## Histone chaperone ASF1B (ASF1B) in Homo sapiens (entries 1 to 194 of 388)

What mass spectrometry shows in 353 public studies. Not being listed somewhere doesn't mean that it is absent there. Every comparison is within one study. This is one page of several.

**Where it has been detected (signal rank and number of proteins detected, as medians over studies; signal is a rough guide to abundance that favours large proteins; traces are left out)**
- HEL cells: no. 690 of 5500 (1 study)
- Merkel cell carcinoma xenograft tumor (Homo sapiens with Mus musculus): no. 1100 of 11000 (1 study)
- SEM cells: no. 1100 of 8100 (1 study)
- 2-cell embryo: no. 1000 of 6100 (1 study)
- prostate cancer cells: no. 1000 of 5800 (2 studies, 920 to 1100)
- NCI-H2030 cells: no. 1400 of 6200 (1 study)
- HMC3 cells: no. 1600 of 8200 (1 study)
- SK-N-BE(2) cells: no. 1600 of 7600 (1 study)
- A431 cells: no. 1700 of 8000 (2 studies, 1600 to 1700)
- jejunal enteroids: no. 1700 of 6700 (1 study)
- HMEC-1 cells: no. 1200 of 3300 (1 study)
- HPB-ALL cells: no. 1200 of 3200 (1 study)
- CCRF-CEM cells: no. 1300 of 3600 (1 study)
- LS174T cells: no. 1700 of 6000 (1 study)
- lymphoma cell lines: no. 2200 of 9100 (1 study)
- hematopoietic stem cells: no. 1300 of 3500 (1 study)
- KG-1a cells: no. 1800 of 6000 (1 study)
- SUP-T1 cells: no. 1200 of 2700 (2 studies, 950 to 1500)
- ML-2 cells: no. 1800 of 5800 (1 study)
- MV4-11 cells: no. 1900 of 6700 (4 studies, 1400 to 3600)
- RS4;11 cells: no. 1800 of 5800 (1 study)
- ALL-SIL cells: no. 1400 of 3300 (1 study)
- SD-1 cells: no. 1800 of 5700 (1 study)
- UT-7 cells: no. 1800 of 5900 (1 study)
- KARPAS-45 cells: no. 1400 of 3400 (1 study)
- colon cancer cells: no. 1900 of 6100 (1 study)
- LPS141 cells: no. 2000 of 6600 (1 study)
- PL-21 cells: no. 1900 of 5700 (1 study)
- Mono-Mac-6 cells: no. 1900 of 6000 (1 study)
- P12-ICHIKAWA cells: no. 1500 of 3300 (1 study)
- Jurkat cells: no. 2100 of 6500 (13 studies, middle half 2000 to 3600)
- A431/CCKBR cells: no. 1600 of 3500 (1 study)
- CD4+ T cells: no. 2400 of 7700 (2 studies, 1900 to 2900)
- A2780 cells: no. 2400 of 7600 (2 studies, 2300 to 2500)
- NCI-H660 cells: no. 2700 of 9500 (1 study)
- LX-2 cells: no. 2400 of 7300 (2 studies, 1900 to 2800)
- LP-1 cells: no. 2500 of 8100 (1 study)
- MOLT-16 cells: no. 1600 of 3400 (1 study)
- fibroblasts: no. 2400 of 7600 (1 study)
- MM.1S cells: no. 2200 of 6400 (6 studies, 1200 to 5200)
- SKM-1 cells: no. 2200 of 6000 (1 study)
- HSB-2 cells: no. 1700 of 3300 (1 study)
- KG-1 cells: no. 2200 of 6000 (1 study)
- RKO cells: no. 2100 of 5100 (2 studies, 640 to 3500)
- HepG2 cells: no. 2600 of 7900 (6 studies, 1200 to 5200)
- Panc-1 cells: no. 2500 of 7200 (4 studies, 2100 to 4700)
- MM6 cells: no. 2300 of 5900 (1 study)
- OPM-2 cells: no. 2700 of 8100 (1 study)
- SET-2 cells: no. 2300 of 5900 (1 study)
- SNU-387 cells: no. 2400 of 6300 (2 studies, 1800 to 3000)
- OCI-AML5 cells: no. 2300 of 5900 (1 study)
- IMR-90 cells: no. 2600 of 7500 (1 study)
- HMy2.C1R cells: no. 2700 of 7700 (1 study)
- PEER cells: no. 1800 of 3400 (1 study)
- HEL92.1.7 cells: no. 2400 of 5800 (1 study)
- OE33 cells: no. 2300 of 5500 (1 study)
- OCI-AML2 cells: no. 2400 of 6100 (1 study)
- MOLM-13 cells: no. 2400 of 5800 (3 studies, 1500 to 4400)
- mobilized peripheral blood CD34+ cells: no. 2900 of 8300 (1 study)
- MelJuSo cells: no. 2600 of 6700 (1 study)
- HCT116 cells: no. 2500 of 6000 (20 studies, middle half 1900 to 3100)
- HL-60 cells: no. 2400 of 5500 (2 studies, 2100 to 2700)
- MCF-7 cells: no. 2600 of 6400 (16 studies, middle half 1900 to 3700)
- Ramos cells: no. 2400 of 5500 (4 studies, 1500 to 3500)
- Burkitt lymphoma tumor: no. 2200 of 4900 (1 study)
- cervical squamous cell carcinoma cells: no. 2600 of 6300 (1 study)
- U937 cells: no. 2500 of 5800 (5 studies, 2200 to 3800)
- EOL-1 cells: no. 2500 of 5900 (1 study)
- Huh7 cells: no. 3000 of 8200 (5 studies, 1800 to 3700)
- DLD-1 cells: no. 3100 of 8900 (3 studies, 2500 to 3700)
- U251 cells: no. 2700 of 6600 (2 studies, 1600 to 3700)
- HEK293T cells: no. 2700 of 6700 (18 studies, middle half 2300 to 3600)
- KYSE-270 cells: no. 3000 of 8300 (1 study)
- K562 cells: no. 2800 of 7000 (14 studies, middle half 2600 to 3400)
- MO3.13 cells: no. 1900 of 3200 (1 study)
- A549-ACE2 cells: no. 2400 of 5100 (1 study)
- EBC-1 cells: no. 2800 of 7100 (1 study)
- KBM-7 cells: no. 2900 of 7500 (1 study)
- 22Rv1 cells: no. 2500 of 5600 (4 studies, 1400 to 3500)
- ChiPS4 cells: no. 2100 of 3900 (1 study)
- NB4 cells: no. 2600 of 6000 (1 study)
- MIA PaCa-2 cells: no. 3000 of 7800 (2 studies, 2400 to 3600)
- 2102Ep cells: no. 1900 of 3200 (1 study)
- Caki-1 cells: no. 2000 of 3400 (1 study)
- Ewing sarcoma cells: no. 2900 of 7300 (1 study)
- HT-29 cells: no. 3300 of 9100 (3 studies, 2200 to 4100)
- AC16 cells: no. 2700 of 6500 (2 studies, 2200 to 3300)
- SK-N-BE(2)-C cells: no. 2400 of 4700 (1 study)
- BEAS-2B cells: no. 1700 of 2500 (1 study)
- SK-MEL-147 cells: no. 3100 of 8000 (1 study)
- H460 cells: no. 2800 of 6500 (1 study)
- leukemic stem/progenitor cells: no. 3100 of 7800 (1 study)
- induced neurons: no. 3100 of 7600 (1 study)
- QBI-293 cells: no. 3000 of 7000 (1 study)
- SIG-M5 cells: no. 2700 of 5800 (1 study)
- HCT-15 cells: no. 2600 of 5400 (1 study)
- PLB-985 cells: no. 2700 of 5900 (1 study)
- PNT1A cells: no. 2600 of 5300 (1 study)
- UM-UC-3 cells: no. 2600 of 5200 (1 study)
- 293T cells: no. 3200 of 7600 (1 study)
- BT-474 cells: no. 3300 of 8000 (2 studies, 2000 to 4500)
- 293T cells (Homo sapiens with Severe acute respiratory syndrome coronavirus 2): no. 3200 of 7600 (1 study)
- A549-ACE2 cells (Homo sapiens with Severe acute respiratory syndrome coronavirus 2): no. 2600 of 5200 (1 study)
- SW1463 cells: no. 3400 of 8600 (1 study)
- ME-1 cells: no. 2800 of 5800 (1 study)
- SH-SY5Y cells: no. 3100 of 7100 (5 studies, 2000 to 5100)
- Caki-2 cells: no. 2100 of 3300 (1 study)
- cultured cancer cells: no. 3400 of 8300 (1 study)
- MEG-01 cells: no. 3200 of 7400 (1 study)
- HEK293 cells: no. 3200 of 7100 (22 studies, middle half 2000 to 3800)
- 1321N1 cells: no. 3900 of 11000 (1 study)
- Kasumi-1 cells: no. 2700 of 5200 (2 studies, 2400 to 3000)
- THP-1 cells: no. 3000 of 6100 (10 studies, middle half 1800 to 3700)
- OCI-AML3 cells: no. 3000 of 6000 (1 study)
- jejunal mucosa: no. 3100 of 6400 (1 study)
- CD34+ bone marrow cells: no. 2400 of 4100 (1 study)
- pancreatic stellate cells: no. 2500 of 4200 (1 study)
- MOLT-4 cells: no. 2900 of 5600 (2 studies, 2600 to 3100)
- SW480 cells: no. 3400 of 7900 (5 studies, 2200 to 4600)
- T47D cells: no. 2900 of 5900 (1 study)
- H4 cells: no. 2700 of 5100 (1 study)
- iPSC-derived cardiomyocytes: no. 3600 of 8600 (2 studies, 1600 to 5600)
- COR-L24 cells: no. 3600 of 8500 (1 study)
- RC-K8 cells: no. 3400 of 7800 (1 study)
- T cells: no. 2600 of 4400 (3 studies, 1400 to 3100)
- NT2-D1 cells: no. 2700 of 4800 (1 study)
- low-grade serous ovarian cancer cells: no. 2300 of 3400 (1 study)
- HAP1 cells: no. 3400 of 7100 (8 studies, middle half 2300 to 4000)
- KM12 cells: no. 3000 of 5500 (2 studies, 2000 to 4000)
- NALM-6 cells: no. 3600 of 8100 (1 study)
- U1 cells (Homo sapiens with Human immunodeficiency virus 1): no. 3200 of 6400 (1 study)
- NCI-H1975 cells: no. 3600 of 7900 (1 study)
- Ishikawa cells: no. 2900 of 5400 (2 studies, 2500 to 3400)
- BLM cells: no. 3500 of 7700 (1 study)
- LNCaP cells: no. 3600 of 7800 (2 studies, 3100 to 4100)
- LOUCY cells: no. 2500 of 3600 (1 study)
- ACHN cells: no. 2400 of 3400 (1 study)
- SaOS-2 cells: no. 3400 of 7000 (1 study)
- H9 embryonic stem cells: no. 2800 of 4600 (1 study)
- MDA-MB-231 cells: no. 3600 of 7700 (7 studies, 1700 to 6200)
- T-REx-293 cells: no. 3900 of 8900 (1 study)
- A375 cells: no. 3500 of 7100 (6 studies, 2400 to 3800)
- Huh7 cells (Homo sapiens with Severe acute respiratory syndrome coronavirus 2): no. 3600 of 7600 (1 study)
- OVCAR-8 cells: no. 3400 of 6600 (1 study)
- osteosarcoma cells: no. 3600 of 7100 (1 study)
- T-ALL cells: no. 3600 of 7500 (1 study)
- HEK293 Flp-In cells: no. 3900 of 8400 (1 study)
- medulloblastoma: no. 3600 of 7200 (1 study)
- RPTEC/TERT1 cells: no. 2700 of 4000 (1 study)
- iPS cells: no. 3600 of 7100 (2 studies, 3000 to 4300)
- PC-3 cells: no. 3700 of 7200 (6 studies, 1100 to 5000)
- U-87 MG cells: no. 3700 of 7400 (1 study)
- melanoma cells: no. 3800 of 7400 (1 study)
- U2OS cells: no. 3400 of 5900 (8 studies, middle half 2900 to 4000)
- TEX cells: no. 3600 of 6800 (1 study)
- SK-MEL-239 cells: no. 3000 of 4700 (1 study)
- RH36 cells: no. 2900 of 4300 (1 study)
- HaCaT cells: no. 4200 of 9000 (2 studies, 4100 to 4400)
- brain microvascular endothelial cells: no. 3600 of 6300 (2 studies, 3000 to 4200)
- iPSC-derived macrophages: no. 4300 of 9100 (1 study)
- induced pluripotent stem cells: no. 4000 of 7800 (9 studies, middle half 1800 to 4900)
- T24 cells: no. 3500 of 5700 (3 studies, 1600 to 4600)
- D283 Med cells: no. 4500 of 9600 (1 study)
- SNU-C5 cells: no. 4100 of 8000 (1 study)
- A549 cells: no. 4200 of 8100 (4 studies, 2400 to 5500)
- BJ-5ta cells: no. 3700 of 6400 (1 study)
- embryonic stem cells: no. 3900 of 7100 (2 studies, 3000 to 4800)
- OV81.2 cells: no. 4000 of 7200 (1 study)
- ovarian tumor: no. 4100 of 7300 (1 study)
- SNU-C5 cells (Homo sapiens with Escherichia coli): no. 4500 of 9100 (1 study)
- OECM-1 cells: no. 3900 of 6700 (1 study)
- A673 cells: no. 3700 of 5900 (2 studies, 3300 to 4000)
- SK-N-BE(2) cells (Homo sapiens with Human alphaherpesvirus 3): no. 3600 of 5600 (1 study)
- A549 cells (Homo sapiens with Influenza B virus): no. 3500 of 5300 (1 study)
- SK-MEL-2 cells: no. 4300 of 8000 (1 study)
- foreskin fibroblasts: no. 4100 of 7200 (1 study)
- SU.86.86 cells: no. 4300 of 7900 (1 study)
- LS180 cells: no. 5200 of 11000 (1 study)
- giant cell tumor of bone cells: no. 4200 of 7000 (1 study)
- H441 cells: no. 4400 of 7700 (2 studies, 3900 to 4800)
- SKOV3-IP1 cells: no. 4000 of 6300 (1 study)
- EGI-1 cells: no. 3800 of 5800 (1 study)
- GP2d cells: no. 4000 of 6200 (1 study)
- TT cells: no. 4500 of 8100 (1 study)
- JeKo-1 cells: no. 3800 of 5500 (1 study)
- LM2 cells: no. 4300 of 7100 (1 study)
- MDA-MB-468 cells: no. 4800 of 8800 (2 studies, 4700 to 4900)
- enteroids: no. 4100 of 6300 (1 study)
- SW620 cells: no. 4300 of 6800 (3 studies, 1500 to 4600)
- DKFZ-BT66 cells: no. 3900 of 5700 (1 study)
- OCI-Ly1 cells: no. 4700 of 7900 (1 study)
- umbilical vein endothelial cells: no. 4300 of 6700 (1 study)
- aortic endothelial cells: no. 5000 of 8600 (1 study)
- germinal vesicle oocytes: no. 4200 of 6000 (1 study)